**Cricetulus griseus I79_007683 (ATP-binding cassette sub-family F member 2) [G3HB62]**

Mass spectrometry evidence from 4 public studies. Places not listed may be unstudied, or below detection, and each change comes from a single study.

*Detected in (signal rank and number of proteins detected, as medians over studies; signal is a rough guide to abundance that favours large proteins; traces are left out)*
- CHO-K1GS cells	rank 120 of 4700 (1 study)
- CHO-K1 cells	rank 470 of 4400 (3 studies, 320 to 850)

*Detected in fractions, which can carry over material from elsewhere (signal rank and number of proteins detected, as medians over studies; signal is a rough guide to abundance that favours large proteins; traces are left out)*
- CHO cells, subcellular fractions pooled	rank 520 of 4600 (1 study)